== BT_0459 Beta-hexosaminidase, Bacteroides thetaiotaomicron ==

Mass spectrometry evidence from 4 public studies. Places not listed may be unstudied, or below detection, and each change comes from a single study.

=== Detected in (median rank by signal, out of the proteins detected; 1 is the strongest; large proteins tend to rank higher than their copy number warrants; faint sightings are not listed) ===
- cultured cells — #970 of 1900 (3 studies, 440 to 1200)

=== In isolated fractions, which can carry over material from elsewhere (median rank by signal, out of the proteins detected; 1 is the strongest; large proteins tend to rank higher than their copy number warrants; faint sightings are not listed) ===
- cultured cells, membranes — #810 of 3200 (1 study)

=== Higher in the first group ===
- Bacteroides thetaiotaomicron VPI-5482 cultures in minimal medium; egg-white protein vs glucose as sole carbon source: 7.7-fold (n=3)
- Bacteroides thetaiotaomicron VPI-5482 cultures in minimal medium; mucin vs glucose as sole carbon source: 10-fold (n=3)
- Bacteroides thetaiotaomicron VPI-5482 cultures in minimal medium; soy protein vs glucose as sole carbon source: 5.9-fold (n=3)
- Bacteroides thetaiotaomicron VPI-5482 cultures in minimal medium; yeast protein vs glucose as sole carbon source: 4.1-fold (n=3)
- Bacteroides thetaiotaomicron VPI-5482 cultures in minimal medium; egg-white protein vs yeast protein as sole carbon source: 1.8-fold (n=4)
- whole cells of Bacteroides thetaiotaomicron VPI-5482; rokA (glucokinase) deletion vs wild type: 3.1-fold (n=5)
- whole cells of Bacteroides thetaiotaomicron VPI-5482; rokA deletion in ppGpp0 background vs ppGpp0 alone: 3.1-fold (n=6)

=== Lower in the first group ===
- whole cells of Bacteroides thetaiotaomicron VPI-5482; BT1221 (G6PDH) deletion vs wild type: 1.6-fold (n=6)